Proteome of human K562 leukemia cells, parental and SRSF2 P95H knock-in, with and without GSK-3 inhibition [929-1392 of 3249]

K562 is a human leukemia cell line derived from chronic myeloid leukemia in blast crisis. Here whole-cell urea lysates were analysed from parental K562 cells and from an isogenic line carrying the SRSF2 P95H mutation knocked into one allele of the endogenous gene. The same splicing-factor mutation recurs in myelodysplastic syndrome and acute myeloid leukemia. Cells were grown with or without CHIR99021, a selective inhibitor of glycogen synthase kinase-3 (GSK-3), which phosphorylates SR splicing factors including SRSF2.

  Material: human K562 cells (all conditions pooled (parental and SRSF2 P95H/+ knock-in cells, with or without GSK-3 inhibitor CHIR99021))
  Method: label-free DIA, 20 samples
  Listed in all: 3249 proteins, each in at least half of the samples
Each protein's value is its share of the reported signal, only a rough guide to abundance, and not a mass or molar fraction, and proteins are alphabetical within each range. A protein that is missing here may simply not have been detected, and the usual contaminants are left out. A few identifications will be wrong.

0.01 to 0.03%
AAAS (Aladin); ABCF2 (ATP-binding cassette sub-family F member 2); ABCF3 (ATP-binding cassette sub-family F member 3); ABHD14B (Putative protein-lysine deacylase ABHD14B); ACAD9 (Complex I assembly factor ACAD9, mitochondrial); ACADVL (Very long-chain specific acyl-CoA dehydrogenase, mitochondrial); ACOT13 (Acyl-coenzyme A thioesterase 13); ACOX1 (Peroxisomal acyl-coenzyme A oxidase 1); ACTL6A (Actin-like protein 6A); ACTN1 (Alpha-actinin-1); ACTR2 (Actin-related protein 2); ACTR3 (Actin-related protein 3); ADISSP (Adipose-secreted signaling protein); ADSL (Adenylosuccinate lyase); ADSS2 (Adenylosuccinate synthetase isozyme 2); AFG3L2 (Mitochondrial inner membrane m-AAA protease component AFG3L2); AHNAK (Neuroblast differentiation-associated protein AHNAK); AIFM1 (Apoptosis-inducing factor 1, mitochondrial); AIMP2 (Aminoacyl tRNA synthase complex-interacting multifunctional protein 2); AIP (AH receptor-interacting protein); AK4 (Adenylate kinase 4, mitochondrial); ALDH9A1 (4-trimethylaminobutyraldehyde dehydrogenase); ANAPC1 (Anaphase-promoting complex subunit 1); ANKRD17/ANKHD1 (Ankyrin repeat domain-containing protein 17); AP1G1 (AP-1 complex subunit gamma-1); AP3B1 (AP-3 complex subunit beta-1); APEH (Acylamino-acid-releasing enzyme); ARHGAP1 (Rho GTPase-activating protein 1).
ARHGEF1 (Rho guanine nucleotide exchange factor 1); ARL1 (ADP-ribosylation factor-like protein 1); ARPC5L (Actin-related protein 2/3 complex subunit 5-like protein); ATP2A2 (Sarcoplasmic/endoplasmic reticulum calcium ATPase 2); ATP5MK (ATP synthase F(0) complex subunit k, mitochondrial); ATP5PB (ATP synthase peripheral stalk subunit b, mitochondrial); ATP6V0A1 (V-type proton ATPase 116 kDa subunit a 1); ATP6V1H (V-type proton ATPase subunit H); BAZ1B (Tyrosine-protein kinase BAZ1B); BCCIP (BRCA2 and CDKN1A-interacting protein); BMS1 (Ribosome biogenesis protein BMS1 homolog); BOP1 (Ribosome biogenesis protein BOP1); BTF3 (Transcription factor BTF3); BZW1 (eIF5-mimic protein 2); C9orf78 (Splicing factor C9orf78); CAPZA2 (F-actin-capping protein subunit alpha-2); CAST (Calpastatin); CCDC12 (Coiled-coil domain-containing protein 12); CCDC6 (Coiled-coil domain-containing protein 6); CCDC71L (Coiled-coil domain-containing protein 71L); CCNB1 (G2/mitotic-specific cyclin-B1); CD2AP (CD2-associated protein); CD59 (CD59 glycoprotein); CDC123 (Translation initiation factor eIF2 assembly protein); CDC42BPA (Serine/threonine-protein kinase MRCK alpha); CDK11B (Cyclin-dependent kinase 11B); CDK6 (Cyclin-dependent kinase 6); CHERP (Calcium homeostasis endoplasmic reticulum protein).
CHORDC1 (Cysteine and histidine-rich domain-containing protein 1); CHRAC1 (Chromatin accessibility complex protein 1); CLTB (Clathrin light chain B); CLUH (Clustered mitochondria protein homolog); CNN2 (Calponin-2); CNOT1 (CCR4-NOT transcription complex subunit 1); COA7 (Cytochrome c oxidase assembly factor 7); COASY (Bifunctional coenzyme A synthase); COLGALT1 (Procollagen galactosyltransferase 1); COPE (Coatomer subunit epsilon); COPG2 (Coatomer subunit gamma-2); COPS4 (COP9 signalosome complex subunit 4); COPZ1 (Coatomer subunit zeta-1); CPSF3 (Cleavage and polyadenylation specificity factor subunit 3); CRYZ (Quinone oxidoreductase); CSK (Tyrosine-protein kinase CSK); CSNK1A1 (Casein kinase I isoform alpha); CSNK2A2 (Casein kinase II subunit alpha'); CSTF2 (Cleavage stimulation factor subunit 2); CTBP1 (C-terminal-binding protein 1); CTNNBL1 (Beta-catenin-like protein 1); CTPS1 (CTP synthase 1); CTSB (Cathepsin B); CTSC (Dipeptidyl peptidase 1); CYB5R3 (NADH-cytochrome b5 reductase 3); CYFIP1 (Cytoplasmic FMR1-interacting protein 1); CZIB (CXXC motif containing zinc binding protein); DCTN2 (Dynactin subunit 2).
DDX10 (Probable ATP-dependent RNA helicase DDX10); DDX23 (Probable ATP-dependent RNA helicase DDX23); DDX27 (Probable ATP-dependent RNA helicase DDX27); DDX42 (ATP-dependent RNA helicase DDX42); DDX47 (Probable ATP-dependent RNA helicase DDX47); DDX50 (ATP-dependent RNA helicase DDX50); DDX52 (Probable ATP-dependent RNA helicase DDX52); DDX54 (ATP-dependent RNA helicase DDX54); DENR (Density-regulated protein); DERPC (Decreased expression in renal and prostate cancer protein); DFFA (DNA fragmentation factor subunit alpha); DHCR24 (Delta(24)-sterol reductase); DHCR7 (7-dehydrocholesterol reductase); DHX30 (ATP-dependent RNA helicase DHX30); DIABLO (Diablo IAP-binding mitochondrial protein); DKC1 (H/ACA ribonucleoprotein complex subunit DKC1); DLGAP5 (Disks large-associated protein 5); DLST (Dihydrolipoyllysine-residue succinyltransferase component of 2-oxoglutarate dehydrogenase complex, mitochondrial); DNAAF5 (Dynein axonemal assembly factor 5); DNAJA3 (DnaJ homolog subfamily A member 3, mitochondrial); DNAJB1 (DnaJ homolog subfamily B member 1); DNAJB11 (DnaJ homolog subfamily B member 11); DNAJC11 (DnaJ homolog subfamily C member 11); DNHD1 (Dynein heavy chain domain-containing protein 1); DNMT1 (DNA (cytosine-5)-methyltransferase 1); DNPH1 (5-hydroxymethyl-dUMP N-hydrolase); DPP3 (Dipeptidyl peptidase 3); DRAP1 (Dr1-associated corepressor).
DTYMK (Thymidylate kinase); DYNC1I2 (Cytoplasmic dynein 1 intermediate chain 2); ECHS1 (Enoyl-CoA hydratase, mitochondrial); ECI1 (Enoyl-CoA delta isomerase 1, mitochondrial); ECPAS (Proteasome adapter and scaffold protein ECM29); EDF1 (Endothelial differentiation-related factor 1); EI24 (Etoposide-induced protein 2.4 homolog); EIF1AY/EIF1AX (Eukaryotic translation initiation factor 1A, Y-chromosomal); EIF2A (Eukaryotic translation initiation factor 2A); EIF2B4 (Translation initiation factor eIF2B subunit delta); EIF2B5 (Translation initiation factor eIF2B subunit epsilon); EIF3H (Eukaryotic translation initiation factor 3 subunit H); ELP1 (Elongator complex protein 1); ELP3 (Elongator complex protein 3); EMG1 (Ribosomal RNA small subunit methyltransferase NEP1); EPB41 (Protein 4.1); ERP29 (Endoplasmic reticulum resident protein 29); EWSR1 (RNA-binding protein EWS); EXOSC2 (Exosome complex component RRP4); EXOSC4 (Exosome complex component RRP41); EXOSC5 (Exosome complex component RRP46); EXOSC6 (Exosome complex component MTR3); EXOSC9 (Exosome complex component RRP45); FAM136A (Protein FAM136A); FDFT1 (Squalene synthase); FDPS (Farnesyl pyrophosphate synthase); FKBP1A (Peptidyl-prolyl cis-trans isomerase FKBP1A); FKBP2 (Peptidyl-prolyl cis-trans isomerase FKBP2).
FKBP5 (Peptidyl-prolyl cis-trans isomerase FKBP5); FLNB (Filamin-B); FLOT1 (Flotillin-1); GALK2 (N-acetylgalactosamine kinase); GAPVD1 (GTPase-activating protein and VPS9 domain-containing protein 1); GFUS (GDP-L-fucose synthase); GLOD4 (Glyoxalase domain-containing protein 4); GLS (Glutaminase kidney isoform, mitochondrial); GNAI3 (Guanine nucleotide-binding protein G(i) subunit alpha-3); GNL3 (Guanine nucleotide-binding protein-like 3); GNPDA1 (Glucosamine-6-phosphate deaminase 1); GPS1 (COP9 signalosome complex subunit 1); GRHPR (Glyoxylate reductase/hydroxypyruvate reductase); GRWD1 (Glutamate-rich WD repeat-containing protein 1); GYG1 (Glycogenin-1); H1-2 (Histone H1.2); HACD3 (Very-long-chain (3R)-3-hydroxyacyl-CoA dehydratase 3); HADH (Hydroxyacyl-coenzyme A dehydrogenase, mitochondrial); HBQ1 (Hemoglobin subunit theta-1); HBS1L (HBS1-like protein); HCFC1 (Host cell factor 1); HDAC1 (Histone deacetylase 1); HDAC2 (Histone deacetylase 2); HDGF (Hepatoma-derived growth factor); HDHD5 (Haloacid dehalogenase-like hydrolase domain-containing 5); HEMGN (Hemogen); HGH1 (Protein HGH1 homolog); HMGB2 (High mobility group protein B2).
HMGB3 (High mobility group protein B3); HMGCS1 (Hydroxymethylglutaryl-CoA synthase, cytoplasmic); HMOX2 (Heme oxygenase 2); HNRNPUL2 (Heterogeneous nuclear ribonucleoprotein U-like protein 2); HPRT1 (Hypoxanthine-guanine phosphoribosyltransferase); HSDL1 (Inactive hydroxysteroid dehydrogenase-like protein 1); HSPA4L (Heat shock 70 kDa protein 4L); HTATIP2 (Protein HTATIP2); IGF2BP3 (Insulin-like growth factor 2 mRNA-binding protein 3); IGF2R (Cation-independent mannose-6-phosphate receptor); IMP3 (U3 small nucleolar ribonucleoprotein protein IMP3); IMPA1 (Inositol monophosphatase 1); IPO11 (Importin-11); IPO9 (Importin-9); IQGAP1 (Ras GTPase-activating-like protein IQGAP1); KDM1A (Lysine-specific histone demethylase 1A); KIF11 (Kinesin-like protein KIF11); KIF2C (Kinesin-like protein KIF2C); KIF5B (Kinesin-1 heavy chain); KPNA3 (Importin subunit alpha-4); KPNA4 (Importin subunit alpha-3); KPNA6 (Importin subunit alpha-7); LARS1 (Leucine--tRNA ligase, cytoplasmic); LARS2 (Leucine--tRNA ligase, mitochondrial); LAS1L (Ribosomal biogenesis protein LAS1L); LETM1 (Mitochondrial proton/calcium exchanger protein); LIG1 (DNA ligase 1); LONP1 (Lon protease homolog, mitochondrial).
LSM3 (U6 snRNA-associated Sm-like protein LSm3); LSM7 (U6 snRNA-associated Sm-like protein LSm7); LTV1 (Protein LTV1 homolog); LUC7L2 (Putative RNA-binding protein Luc7-like 2); LYAR (Cell growth-regulating nucleolar protein); LYRM7 (Complex III assembly factor LYRM7); LZIC (Protein LZIC); MAD2L1 (Mitotic spindle assembly checkpoint protein MAD2A); MAGEB2 (Melanoma-associated antigen B2); MARCKSL1 (MARCKS-related protein); MBNL1 (Muscleblind-like protein 1); MGST3 (Glutathione S-transferase 3, mitochondrial); MKI67 (Proliferation marker protein Ki-67); MMS19 (MMS19 nucleotide excision repair protein homolog); MMTAG2 (Multiple myeloma tumor-associated protein 2); MOB1B/MOB1A (MOB kinase activator 1B); MORC2 (ATPase MORC2); MPC1 (Mitochondrial pyruvate carrier 1); MRPL12 (Large ribosomal subunit protein bL12m); MRPL47 (Large ribosomal subunit protein uL29m); MRPS16 (Small ribosomal subunit protein bS16m); MRPS23 (Small ribosomal subunit protein mS23); MRPS28 (Small ribosomal subunit protein bS1m); MRTO4 (mRNA turnover protein 4 homolog); MSH2 (DNA mismatch repair protein Msh2); MSH6 (DNA mismatch repair protein Msh6); MTHFD1L (Monofunctional C1-tetrahydrofolate synthase, mitochondrial); MTHFD2 (Bifunctional methylenetetrahydrofolate dehydrogenase/cyclohydrolase, mitochondrial).
MYCBP (c-Myc-binding protein); MYDGF (Myeloid-derived growth factor); MYL12B/MYL12A (Myosin regulatory light chain 12B); NANS (N-acetylneuraminate-9-phosphate synthase); NAPG (Gamma-soluble NSF attachment protein); NCAPD2 (Condensin complex subunit 1); NCLN (BOS complex subunit NCLN); NDUFA4 (Cytochrome c oxidase subunit NDUFA4); NDUFB10 (NADH dehydrogenase [ubiquinone] 1 beta subcomplex subunit 10); NDUFS3 (NADH dehydrogenase [ubiquinone] iron-sulfur protein 3, mitochondrial); NEDD8 (Ubiquitin-like protein NEDD8); NELFCD (Negative elongation factor C/D); NHP2 (H/ACA ribonucleoprotein complex subunit 2); NIFK (MKI67 FHA domain-interacting nucleolar phosphoprotein); NMT1 (Glycylpeptide N-tetradecanoyltransferase 1); NNT (NAD(P) transhydrogenase, mitochondrial); NOC2L (Nucleolar complex protein 2 homolog); NOC4L (Nucleolar complex protein 4 homolog); NOL7 (U3 small nucleolar RNA-associated protein NOL7); NOP16 (Nucleolar protein 16); NQO1 (NAD(P)H dehydrogenase [quinone] 1); NRDC (Nardilysin); NSA2 (Ribosome biogenesis protein NSA2 homolog); NSF (Vesicle-fusing ATPase); NSFL1C (NSFL1 cofactor p47); NTMT1 (N-terminal Xaa-Pro-Lys N-methyltransferase 1); NUCKS1 (Nuclear ubiquitous casein and cyclin-dependent kinase substrate 1); NUDT3 (Diphosphoinositol polyphosphate phosphohydrolase 1).
NUDT4 (Diphosphoinositol polyphosphate phosphohydrolase 2); NUDT5 (ADP-sugar pyrophosphatase); NUMA1 (Nuclear mitotic apparatus protein 1); NUP153 (Nuclear pore complex protein Nup153); NUP155 (Nuclear pore complex protein Nup155); NUP188 (Nucleoporin NUP188); NUP88 (Nuclear pore complex protein Nup88); NUP98 (Nuclear pore complex protein Nup98-Nup96); OCIAD1 (OCIA domain-containing protein 1); OPA1 (Dynamin-like GTPase OPA1, mitochondrial); PAFAH1B2 (Platelet-activating factor acetylhydrolase IB subunit alpha2); PAK1IP1 (p21-activated protein kinase-interacting protein 1); PAK2 (Serine/threonine-protein kinase PAK 2); PBDC1 (Protein PBDC1); PCBD1 (Pterin-4-alpha-carbinolamine dehydratase); PCNP (PEST proteolytic signal-containing nuclear protein); PDAP1 (28 kDa heat- and acid-stable phosphoprotein); PDCD11 (Protein RRP5 homolog); PDCD6 (Programmed cell death protein 6); PDHA1 (Pyruvate dehydrogenase E1 component subunit alpha, somatic form, mitochondrial); PDHB (Pyruvate dehydrogenase E1 component subunit beta, mitochondrial); PDLIM7 (PDZ and LIM domain protein 7); PDXDC1 (Pyridoxal-dependent decarboxylase domain-containing protein 1); PFDN2 (Prefoldin subunit 2); PFDN5 (Prefoldin subunit 5); PFKL (ATP-dependent 6-phosphofructokinase, liver type); PGAM5 (Serine/threonine-protein phosphatase PGAM5, mitochondrial); PGLS (6-phosphogluconolactonase).
PGP (Glycerol-3-phosphate phosphatase); PHF5A (PHD finger-like domain-containing protein 5A); PITHD1 (PITH domain-containing protein 1); PKLR (Pyruvate kinase PKLR); PLBD2 (Putative phospholipase B-like 2); PLD3 (5'-3' exonuclease PLD3); PLEC (Plectin); PLIN3 (Perilipin-3); PLK1 (Serine/threonine-protein kinase PLK1); PLOD3 (Multifunctional procollagen lysine hydroxylase and glycosyltransferase LH3); PMPCB (Mitochondrial-processing peptidase subunit beta); PNO1 (RNA-binding protein PNO1); POLR1G (DNA-directed RNA polymerase I subunit RPA34); POLR2A (DNA-directed RNA polymerase II subunit RPB1); POLR2B (DNA-directed RNA polymerase II subunit RPB2); PPAT (Amidophosphoribosyltransferase); PPID (Peptidyl-prolyl cis-trans isomerase D); PPIH (Peptidyl-prolyl cis-trans isomerase H); PPM1G (Protein phosphatase 1G); PPP4R1 (Serine/threonine-protein phosphatase 4 regulatory subunit 1); PRDX4 (Peroxiredoxin-4); PREP (Prolyl endopeptidase); PRPF3 (U4/U6 small nuclear ribonucleoprotein Prp3); PRPF31 (U4/U6 small nuclear ribonucleoprotein Prp31); PRPF6 (Pre-mRNA-processing factor 6); PRPS1 (Ribose-phosphate pyrophosphokinase 1); PSMB3 (Proteasome subunit beta type-3); PSMB4 (Proteasome subunit beta type-4).
PSME1 (Proteasome activator complex subunit 1); PSMF1 (Proteasome inhibitor PI31 subunit); PSMG1 (Proteasome assembly chaperone 1); PSPC1 (Paraspeckle component 1); PTDSS1 (Phosphatidylserine synthase 1); PTMA (Prothymosin alpha); PTP4A1 (Protein tyrosine phosphatase type IVA 1); PTPN1 (Tyrosine-protein phosphatase non-receptor type 1); PYCR2 (Pyrroline-5-carboxylate reductase 2); QKI (KH domain-containing RNA-binding protein QKI); RAB18 (Ras-related protein Rab-18); RAB2A/RAB2B (Ras-related protein Rab-2A); RAB6A (Ras-related protein Rab-6A); RABIF (Guanine nucleotide exchange factor MSS4); RABL6 (Rab-like protein 6); RAD21 (Double-strand-break repair protein rad21 homolog); RAD23B (UV excision repair protein RAD23 homolog B); RANBP2 (E3 SUMO-protein ligase RanBP2); RAVER1 (Ribonucleoprotein PTB-binding 1); RBM25 (RNA-binding protein 25); RBM28 (RNA-binding protein 28); RBM3 (RNA-binding protein 3); RBM34 (RNA-binding protein 34); RCOR1 (REST corepressor 1); RDH11 (Retinol dehydrogenase 11); RDH13 (Retinol dehydrogenase 13); REEP6 (Receptor expression-enhancing protein 6); RHEB (GTP-binding protein Rheb).
RHOT2 (Mitochondrial Rho GTPase 2); RO60 (RNA-binding protein RO60); RPA1 (Replication protein A 70 kDa DNA-binding subunit); RPA2 (Replication protein A 32 kDa subunit); RPL36A (Large ribosomal subunit protein eL42); RPL7L1 (Ribosomal protein uL30-like); RPRD1B (Regulation of nuclear pre-mRNA domain-containing protein 1B); RPS29 (Small ribosomal subunit protein uS14); RRP15 (RRP15-like protein); RRP1B (Ribosomal RNA processing protein 1 homolog B); RRS1 (Ribosome biogenesis regulatory protein homolog); SAR1A (Small COPII coat GTPase SAR1A); SART1 (U4/U6.U5 tri-snRNP-associated protein 1); SART3 (Spliceosome associated factor 3, U4/U6 recycling protein); SCAMP3 (Secretory carrier-associated membrane protein 3); SCCPDH (Saccharopine dehydrogenase-like oxidoreductase); SEC11A (Signal peptidase complex catalytic subunit SEC11A); SEC23B (Protein transport protein Sec23B); SEC61A1 (Protein transport protein Sec61 subunit alpha isoform 1); SEPTIN2 (Septin-2); SEPTIN9 (Septin-9); SF1 (Splicing factor 1); SFXN1 (Sideroflexin-1); SGTA (Small glutamine-rich tetratricopeptide repeat-containing protein alpha); SLC25A10 (Mitochondrial dicarboxylate carrier); SLC25A24 (Mitochondrial adenyl nucleotide antiporter SLC25A24); SLC2A3/SLC2A14 (Solute carrier family 2, facilitated glucose transporter member 3); SLC35A4 (SLC35A4 upstream open reading frame protein).
SLC38A5 (Sodium-coupled neutral amino acid transporter 5); SLC5A6 (Sodium-dependent multivitamin transporter); SMAP2 (Stromal membrane-associated protein 2); SMARCA5 (SWI/SNF-related matrix-associated actin-dependent regulator of chromatin subfamily A member 5); SMC2 (Structural maintenance of chromosomes protein 2); SMC4 (Structural maintenance of chromosomes protein 4); SMCHD1 (Structural maintenance of chromosomes flexible hinge domain-containing protein 1); SMS (Spermine synthase); SNX1 (Sorting nexin-1); SOD2 (Superoxide dismutase [Mn], mitochondrial); SON (Protein SON); SORD (Sorbitol dehydrogenase); SPC24 (Kinetochore protein Spc24); SPCS3 (Signal peptidase complex subunit 3); SRP9 (Signal recognition particle 9 kDa protein); SRPK2 (SRSF protein kinase 2); SRPRA (Signal recognition particle receptor subunit alpha); SRSF10 (Serine/arginine-rich splicing factor 10); STAT3 (Signal transducer and activator of transcription 3); STOML2 (Stomatin-like protein 2, mitochondrial); STT3B (Dolichyl-diphosphooligosaccharide--protein glycosyltransferase subunit STT3B); STUB1 (E3 ubiquitin-protein ligase CHIP); SUCLG1 (Succinate--CoA ligase [ADP/GDP-forming] subunit alpha, mitochondrial); SUGT1 (Protein SGT1 homolog); SUMO1P1 (Small ubiquitin-related modifier 5); SYAP1 (Synapse-associated protein 1); SYMPK (Symplekin); TACO1 (Translational activator of cytochrome c oxidase 1).
TCAF1 (TRPM8 channel-associated factor 1); TCEA1 (Transcription elongation factor A protein 1); TCOF1 (Treacle protein); TECR (Very-long-chain enoyl-CoA reductase); TELO2 (Telomere length regulation protein TEL2 homolog); TFB1M (Dimethyladenosine transferase 1, mitochondrial); TFB2M (Dimethyladenosine transferase 2, mitochondrial); TFG (Protein TFG); TGM2 (Protein-glutamine gamma-glutamyltransferase 2); THOC2 (THO complex subunit 2); THUMPD3 (tRNA (guanine(6)-N(2))-methyltransferase THUMP3); TIMM44 (Mitochondrial import inner membrane translocase subunit TIM44); TIPRL (TIP41-like protein); TK1 (Thymidine kinase, cytosolic); TM9SF4 (Transmembrane 9 superfamily member 4); TMEM167A (Protein kish-A); TMSB4X (Thymosin beta-4); TMX1 (Thioredoxin-related transmembrane protein 1); TNPO3 (Transportin-3); TOMM40 (Mitochondrial import receptor subunit TOM40 homolog); TOMM5 (Mitochondrial import receptor subunit TOM5 homolog); TOP2B (DNA topoisomerase 2-beta); TPM3 (Tropomyosin 3); TPM4 (Tropomyosin alpha-4 chain); TPT1 (Translationally-controlled tumor protein); TRAPPC3 (Trafficking protein particle complex subunit 3); TRIP13 (Pachytene checkpoint protein 2 homolog); TRMT10C (tRNA methyltransferase 10 homolog C).
TRMT2A (tRNA (uracil-5-)-methyltransferase homolog A); TSN (Translin); TSR1 (Pre-rRNA-processing protein TSR1 homolog); TTC1 (Tetratricopeptide repeat protein 1); TTC4 (Tetratricopeptide repeat protein 4); TTLL12 (Tubulin--tyrosine ligase-like protein 12); TXNRD1 (Thioredoxin reductase 1, cytoplasmic); U2SURP (U2 snRNP-associated SURP motif-containing protein); UBA6 (Ubiquitin-like modifier-activating enzyme 6); UBAC1 (Ubiquitin-associated domain-containing protein 1); UBAP2L (Ubiquitin-associated protein 2-like); UBE2D3 (Ubiquitin-conjugating enzyme E2 D3); UBE2E1 (Ubiquitin-conjugating enzyme E2 E1); UBE2M (NEDD8-conjugating enzyme Ubc12); UBR4 (E3 ubiquitin-protein ligase UBR4); UBXN1 (UBX domain-containing protein 1); UCK2 (Uridine-cytidine kinase 2); UFL1 (E3 UFM1-protein ligase 1); UQCRFS1 (Cytochrome b-c1 complex subunit Rieske, mitochondrial); USO1 (General vesicular transport factor p115); USP10 (Ubiquitin carboxyl-terminal hydrolase 10); USP39 (Ubiquitin carboxyl-terminal hydrolase 39); USP5 (Ubiquitin carboxyl-terminal hydrolase 5); UTP15 (U3 small nucleolar RNA-associated protein 15 homolog); UTP18 (U3 small nucleolar RNA-associated protein 18 homolog); UTP4 (U3 small nucleolar RNA-associated protein 4 homolog); VASP (Vasodilator-stimulated phosphoprotein); VBP1 (Prefoldin subunit 3).
VPS29 (Vacuolar protein sorting-associated protein 29); VRK1 (Serine/threonine-protein kinase VRK1); WASF2 (Actin-binding protein WASF2); WBP11 (WW domain-binding protein 11); WDHD1 (WD repeat and HMG-box DNA-binding protein 1); WDR12 (Ribosome biogenesis protein WDR12); WDR3 (WD repeat-containing protein 3); XPNPEP1 (Xaa-Pro aminopeptidase 1); XPOT (Exportin-T); XRN2 (5'-3' exoribonuclease 2); YME1L1 (ATP-dependent zinc metalloprotease YME1L1); YRDC (Threonylcarbamoyl-AMP synthase); ZMPSTE24 (CAAX prenyl protease 1 homolog); ZNF622 (Cytoplasmic 60S subunit biogenesis factor ZNF622); ZPR1 (Zinc finger protein ZPR1); ZYX (Zyxin).